## ER membranes immunoisolated via tagged Elo3 from Saccharomyces cerevisiae (rows 1–526 of 2106)

ER-derived membranes were captured from yeast lysates through an affinity-tagged Elo3, a fatty acid elongase that resides in the ER membrane. This offers a second route to purified ER, independent of the reticulon Rtn1.

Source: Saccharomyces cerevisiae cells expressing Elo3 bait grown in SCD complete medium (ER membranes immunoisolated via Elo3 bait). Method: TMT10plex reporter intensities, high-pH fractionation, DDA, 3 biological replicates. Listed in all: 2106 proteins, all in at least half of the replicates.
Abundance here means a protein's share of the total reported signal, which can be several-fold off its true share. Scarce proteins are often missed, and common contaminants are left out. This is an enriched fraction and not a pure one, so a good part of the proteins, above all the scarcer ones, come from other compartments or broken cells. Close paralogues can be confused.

| gene name | amount (%) |
| --- | --- |
| PHO88 | 0.9 |
| RPL18A | 0.7 |
| IST2 | 0.66 |
| TCB1 | 0.61 |
| SPF1 | 0.6 |
| RPL19A | 0.57 |
| RTN1 | 0.57 |
| TCB3 | 0.56 |
| YBT1 | 0.55 |
| SEY1 | 0.53 |
| FMP27 | 0.5 |
| GSF2 | 0.48 |
| CHO2 | 0.46 |
| YET3 | 0.45 |
| RPS18A | 0.43 |
| STT3 | 0.43 |
| POM152 | 0.43 |
| TCB2 | 0.41 |
| SCS2 | 0.4 |
| RPL3 | 0.4 |
| ERG3 | 0.38 |
| PMT2 | 0.38 |
| SEC63 | 0.38 |
| SEC62 | 0.36 |
| COY1 | 0.35 |
| SSH1 | 0.33 |
| VTC4 | 0.33 |
| TYW1 | 0.32 |
| SLC1 | 0.32 |
| GCN1 | 0.31 |
| VTC3 | 0.31 |
| ERG1 | 0.31 |
| URA2 | 0.3 |
| DPM1 | 0.3 |
| ACC1 | 0.3 |
| KAR2 | 0.29 |
| RPS3 | 0.28 |
| SEC66 | 0.28 |
| TOM70 | 0.28 |
| RPS4A | 0.28 |
| CBR1 | 0.28 |
| YCF1 | 0.27 |
| VTC2 | 0.27 |
| EMC1 | 0.27 |
| YOP1 | 0.26 |
| DNF1 | 0.26 |
| OSM1 | 0.26 |
| SEC4 | 0.26 |
| MNN1 | 0.25 |
| DPL1 | 0.25 |
| OLE1 | 0.25 |
| YET1 | 0.25 |
| SHE10 | 0.25 |
| NTE1 | 0.24 |
| RAS2 | 0.24 |
| RPL10 | 0.24 |
| SSM4 | 0.24 |
| PEP1 | 0.24 |
| MNN2 | 0.24 |
| TED1 | 0.23 |
| MDN1 | 0.23 |
| LCB1 | 0.23 |
| SEC72 | 0.23 |
| YMR209C | 0.23 |
| IRC22 | 0.23 |
| PMR1 | 0.23 |
| ERO1 | 0.22 |
| PEX30 | 0.22 |
| DNF2 | 0.22 |
| MNN11 | 0.22 |
| SEC61 | 0.22 |
| NEO1 | 0.22 |
| FKS1 | 0.22 |
| YNR021W | 0.21 |
| RPS8A | 0.21 |
| CPT1 | 0.21 |
| RPG1 | 0.21 |
| WBP1 | 0.21 |
| FLC2 | 0.21 |
| YPT1 | 0.2 |
| ALG5 | 0.2 |
| LCB2 | 0.2 |
| RTN2 | 0.2 |
| GNP1 | 0.2 |
| RPS31 | 0.2 |
| KRE2 | 0.2 |
| YEF3 | 0.2 |
| FAS2 | 0.2 |
| YHM2 | 0.2 |
| ERG4 | 0.2 |
| EMP47 | 0.2 |
| HLJ1 | 0.19 |
| RPS6A | 0.19 |
| SNQ2 | 0.19 |
| DNF3 | 0.19 |
| CHC1 | 0.19 |
| EMC2 | 0.19 |
| GPT2 | 0.19 |
| TEF1 | 0.19 |
| PMT1 | 0.19 |
| PKR1 | 0.19 |
| NVJ2 | 0.18 |
| PBR1 | 0.18 |
| DFM1 | 0.18 |
| PBN1 | 0.18 |
| ERV41 | 0.18 |
| PDR5 | 0.18 |
| SBH2 | 0.18 |
| PFF1 | 0.17 |
| ALG9 | 0.17 |
| ATG27 | 0.17 |
| ERG6 | 0.17 |
| ERG26 | 0.17 |
| YSP2 | 0.17 |
| DRS2 | 0.17 |
| NIP1 | 0.17 |
| MDM38 | 0.17 |
| YGL140C | 0.17 |
| RPL16B | 0.16 |
| ERV29 | 0.16 |
| VMA3 | 0.16 |
| BIG1 | 0.16 |
| KTR4 | 0.16 |
| LIP1 | 0.16 |
| PMT3 | 0.16 |
| MNN5 | 0.16 |
| SUR2 | 0.16 |
| TSC10 | 0.16 |
| USE1 | 0.16 |
| VAN1 | 0.15 |
| BPT1 | 0.15 |
| CDS1 | 0.15 |
| SCS7 | 0.15 |
| ALG11 | 0.15 |
| MNN9 | 0.15 |
| NNF2 | 0.15 |
| RPL15A | 0.15 |
| NEW1 | 0.15 |
| CWH43 | 0.15 |
| KTR1 | 0.15 |
| POR1 | 0.15 |
| GTT3 | 0.15 |
| EMP24 | 0.15 |
| SAC1 | 0.14 |
| YOR1 | 0.14 |
| TOM71 | 0.14 |
| SCT1 | 0.14 |
| DIC1 | 0.14 |
| PET9 | 0.14 |
| ERV46 | 0.14 |
| PMC1 | 0.14 |
| LAG1 | 0.14 |
| RPS17A | 0.14 |
| CDC39 | 0.14 |
| YTA12 | 0.13 |
| RPS5 | 0.13 |
| NSG2 | 0.13 |
| ADP1 | 0.13 |
| NUM1 | 0.13 |
| ALG2 | 0.13 |
| PEX14 | 0.13 |
| TIP20 | 0.13 |
| UBP1 | 0.13 |
| SIP3 | 0.13 |
| SEC12 | 0.13 |
| HMG2 | 0.12 |
| RSN1 | 0.12 |
| VAC8 | 0.12 |
| EXP1 | 0.12 |
| NDE1 | 0.12 |
| LYP1 | 0.12 |
| AYR1 | 0.12 |
| KTR6 | 0.12 |
| YCP4 | 0.12 |
| AVT1 | 0.12 |
| HEH2 | 0.12 |
| ALG12 | 0.12 |
| DPP1 | 0.12 |
| FAR10 | 0.12 |
| PMT4 | 0.12 |
| GPA1 | 0.12 |
| CYB5 | 0.12 |
| ANP1 | 0.12 |
| ERG5 | 0.12 |
| ERG27 | 0.11 |
| MSC7 | 0.11 |
| CCC1 | 0.11 |
| PMT6 | 0.11 |
| YPK9 | 0.11 |
| YKL100C | 0.11 |
| ARE1 | 0.11 |
| INP54 | 0.11 |
| ERV25 | 0.11 |
| PTH2 | 0.11 |
| SPA2 | 0.11 |
| CHS3 | 0.11 |
| ERG11 | 0.11 |
| MGA2 | 0.11 |
| LCB3 | 0.11 |
| ELO3 | 0.11 |
| GPI13 | 0.11 |
| VTI1 | 0.11 |
| SYG1 | 0.11 |
| PDR12 | 0.11 |
| STV1 | 0.11 |
| YHR045W | 0.11 |
| ERJ5 | 0.11 |
| UBX2 | 0.11 |
| RPL2A | 0.11 |
| GUP1 | 0.11 |
| FAT1 | 0.11 |
| DCR2 | 0.11 |
| CCT8 | 0.11 |
| FSF1 | 0.11 |
| YJU3 | 0.1 |
| YCK2 | 0.1 |
| EMC4 | 0.1 |
| CTR1 | 0.1 |
| YLR413W | 0.1 |
| SWP1 | 0.1 |
| VHC1 | 0.1 |
| SEC20 | 0.1 |
| VMA6 | 0.1 |
| HHT1 | 0.1 |
| MYO2 | 0.1 |
| BAP3 | 0.1 |
| YPT31 | 0.1 |
| TOM40 | 0.1 |
| SBH1 | 0.1 |
| YKT6 | 0.1 |
| CHS2 | 0.1 |
| FUN12 | 0.1 |
| ATP4 | 0.1 |
| LAM5 | 0.1 |
| RPS11A | 0.1 |
| RRP5 | 0.1 |
| GDA1 | 0.1 |
| RPO21 | 0.1 |
| KEX1 | 0.099 |
| CHS1 | 0.099 |
| EPS1 | 0.098 |
| GET1 | 0.097 |
| YCK3 | 0.097 |
| PHB2 | 0.097 |
| MCD4 | 0.096 |
| VPS1 | 0.096 |
| NCP1 | 0.096 |
| SEC7 | 0.095 |
| TAL1 | 0.095 |
| BAP2 | 0.095 |
| MAM3 | 0.095 |
| NOP1 | 0.094 |
| PCT1 | 0.093 |
| LAM6 | 0.091 |
| NUP157 | 0.091 |
| ALO1 | 0.09 |
| ERG9 | 0.09 |
| EMP70 | 0.09 |
| USO1 | 0.09 |
| OLA1 | 0.09 |
| LAM1 | 0.089 |
| CPR8 | 0.089 |
| OPI1 | 0.088 |
| LNP1 | 0.088 |
| MNN4 | 0.088 |
| SSS1 | 0.088 |
| SEC22 | 0.087 |
| OSW7 | 0.087 |
| PTC7 | 0.087 |
| SRP102 | 0.087 |
| TPO3 | 0.087 |
| SVP26 | 0.086 |
| NOP56 | 0.085 |
| TIF1 | 0.085 |
| PRT1 | 0.084 |
| ERP1 | 0.084 |
| YLR001C | 0.084 |
| DIP5 | 0.084 |
| LAC1 | 0.083 |
| MMM1 | 0.083 |
| TCP1 | 0.083 |
| MYO1 | 0.083 |
| RNQ1 | 0.082 |
| RCF1 | 0.082 |
| ERG29 | 0.082 |
| CLU1 | 0.081 |
| YME1 | 0.081 |
| ALG1 | 0.081 |
| CUE1 | 0.08 |
| TLG2 | 0.08 |
| BNI1 | 0.08 |
| PEX29 | 0.08 |
| PEX13 | 0.079 |
| PSD1 | 0.079 |
| GAS5 | 0.079 |
| AKR1 | 0.079 |
| NBR9 | 0.079 |
| FET5 | 0.078 |
| SUB2 | 0.078 |
| HRD3 | 0.078 |
| BRL1 | 0.078 |
| LYS12 | 0.078 |
| GPI12 | 0.078 |
| NIC96 | 0.077 |
| PHB1 | 0.077 |
| ATO3 | 0.077 |
| VMA13 | 0.077 |
| NUR1 | 0.077 |
| SMF3 | 0.076 |
| ELO2 | 0.076 |
| QCR2 | 0.076 |
| COP1 | 0.076 |
| CST26 | 0.076 |
| FAA4 | 0.076 |
| GAS3 | 0.075 |
| MDL2 | 0.075 |
| CCT3 | 0.075 |
| FAR8 | 0.075 |
| SDH1 | 0.075 |
| SEC26 | 0.075 |
| SRP54 | 0.075 |
| BOS1 | 0.075 |
| RPL20A | 0.075 |
| SEC16 | 0.074 |
| NET1 | 0.074 |
| SOP4 | 0.074 |
| YKL018C-A | 0.074 |
| ENB1 | 0.074 |
| NCR1 | 0.074 |
| SUP35 | 0.073 |
| VTH1 | 0.073 |
| LRO1 | 0.073 |
| OST3 | 0.073 |
| NOP58 | 0.073 |
| DAP2 | 0.073 |
| RAS1 | 0.072 |
| MNS1 | 0.072 |
| NUP192 | 0.072 |
| ECM33 | 0.072 |
| RBD2 | 0.072 |
| FLC1 | 0.072 |
| ALG6 | 0.072 |
| VMA2 | 0.071 |
| RMD8 | 0.071 |
| DSL1 | 0.071 |
| GET2 | 0.071 |
| RSP5 | 0.071 |
| RRP12 | 0.071 |
| HXT1 | 0.071 |
| VMA8 | 0.07 |
| LEM3 | 0.07 |
| SEC11 | 0.07 |
| AIM24 | 0.07 |
| HMG1 | 0.07 |
| STE13 | 0.07 |
| YIL108W | 0.07 |
| YBR096W | 0.069 |
| RPS13 | 0.069 |
| ERD2 | 0.069 |
| SEC3 | 0.069 |
| NOC2 | 0.069 |
| NVJ1 | 0.069 |
| VPS13 | 0.069 |
| SPC2 | 0.069 |
| PEX25 | 0.069 |
| RPP0 | 0.068 |
| MNL2 | 0.068 |
| YJL193W | 0.068 |
| RPL24B | 0.068 |
| MON2 | 0.068 |
| USA1 | 0.068 |
| NAT2 | 0.068 |
| MCR1 | 0.067 |
| KRE33 | 0.067 |
| ALE1 | 0.067 |
| PHO8 | 0.067 |
| YPT10 | 0.067 |
| TIM50 | 0.067 |
| COR1 | 0.067 |
| TMN3 | 0.067 |
| PMT7 | 0.066 |
| HFD1 | 0.066 |
| VTC5 | 0.066 |
| ERP3 | 0.066 |
| SED5 | 0.066 |
| HIP1 | 0.066 |
| SPO7 | 0.065 |
| CCT4 | 0.065 |
| TAT1 | 0.065 |
| PHO84 | 0.065 |
| SFT2 | 0.065 |
| RER1 | 0.064 |
| TIF4631 | 0.064 |
| RPL24A | 0.064 |
| MSC1 | 0.064 |
| IKS1 | 0.064 |
| AFG3 | 0.064 |
| FUI1 | 0.064 |
| LOA1 | 0.064 |
| NUS1 | 0.063 |
| KRE6 | 0.063 |
| GEF1 | 0.063 |
| ALG3 | 0.063 |
| OPY2 | 0.063 |
| RTS1 | 0.063 |
| GPI16 | 0.063 |
| SLN1 | 0.062 |
| YPT6 | 0.062 |
| ARE2 | 0.062 |
| SMC1 | 0.062 |
| RPS25B | 0.062 |
| NOG1 | 0.062 |
| SEC21 | 0.062 |
| TRK1 | 0.062 |
| GPC1 | 0.062 |
| GPA2 | 0.061 |
| GTT1 | 0.061 |
| ERP2 | 0.061 |
| FMP10 | 0.061 |
| CAN1 | 0.061 |
| PGA2 | 0.061 |
| RPS15 | 0.061 |
| BBC1 | 0.061 |
| ENV10 | 0.06 |
| DBP3 | 0.06 |
| LAM4 | 0.06 |
| EDE1 | 0.06 |
| RMD1 | 0.06 |
| PHO86 | 0.06 |
| CRM1 | 0.06 |
| GOS1 | 0.06 |
| NHA1 | 0.06 |
| YLR326W | 0.06 |
| BEM2 | 0.059 |
| DBP5 | 0.059 |
| KTR7 | 0.059 |
| YPR098C | 0.059 |
| ASI1 | 0.059 |
| MNR2 | 0.059 |
| FTH1 | 0.059 |
| CDC3 | 0.059 |
| YPT7 | 0.059 |
| TMN2 | 0.059 |
| AIM9 | 0.058 |
| VMA5 | 0.058 |
| SSO2 | 0.058 |
| AIM6 | 0.058 |
| YCR023C | 0.058 |
| ILM1 | 0.058 |
| OSH2 | 0.058 |
| YGR026W | 0.057 |
| VOA1 | 0.057 |
| VPS64 | 0.057 |
| GPI10 | 0.057 |
| YMC1 | 0.057 |
| SPT5 | 0.056 |
| FMP25 | 0.056 |
| SRC1 | 0.056 |
| KTR3 | 0.056 |
| CWP1 | 0.056 |
| HRD1 | 0.056 |
| ALR1 | 0.056 |
| ARO1 | 0.056 |
| YLH47 | 0.055 |
| TY2B-LR1 | 0.055 |
| RPS2 | 0.055 |
| HHF1 | 0.055 |
| YSC83 | 0.055 |
| SHR3 | 0.054 |
| YUR1 | 0.054 |
| RPB2 | 0.054 |
| AIM14 | 0.054 |
| VBA1 | 0.054 |
| LCB4 | 0.054 |
| ALG8 | 0.054 |
| UTP20 | 0.054 |
| VIP1 | 0.053 |
| OCH1 | 0.053 |
| COQ8 | 0.053 |
| RPN1 | 0.053 |
| MET14 | 0.053 |
| SSP120 | 0.053 |
| CCH1 | 0.053 |
| ASI3 | 0.053 |
| ROT2 | 0.053 |
| EMW1 | 0.053 |
| YGL114W | 0.053 |
| VAC14 | 0.053 |
| SPC3 | 0.053 |
| NEM1 | 0.053 |
| CPR4 | 0.052 |
| TOM20 | 0.052 |
| PGA3 | 0.052 |
| OST5 | 0.051 |
| ECM29 | 0.051 |
| BNA4 | 0.051 |
| FTR1 | 0.051 |
| STT4 | 0.051 |
| SEC18 | 0.051 |
| CBF5 | 0.051 |
| UBC6 | 0.051 |
| STE6 | 0.051 |
| PNS1 | 0.051 |
| TAO3 | 0.051 |
| CTP1 | 0.05 |
| MNN10 | 0.05 |
| GCN20 | 0.05 |
| VSB1 | 0.049 |
| IRE1 | 0.049 |
| AHA1 | 0.049 |
| PMT5 | 0.049 |
| SLP1 | 0.049 |
| KEX2 | 0.049 |
| MTC4 | 0.048 |
| MGR3 | 0.048 |
| MNT3 | 0.048 |
| OPT1 | 0.048 |
| IFA38 | 0.048 |
| VAC7 | 0.048 |
| PXR1 | 0.048 |
| YVC1 | 0.048 |
| DLD1 | 0.048 |
| SPT6 | 0.047 |
| YPT52 | 0.047 |
| ILV2 | 0.047 |
| MSH2 | 0.047 |

Many ER residents rank highly: PHO88, the tricalbins, IST2, SPF1, native RTN1, SEY1, and the translocon components SEC62, SEC63 and SSH1. Ribosomal proteins and vacuolar proteins (VTC subunits) also appear near the top, so this isolate carries some material from other compartments.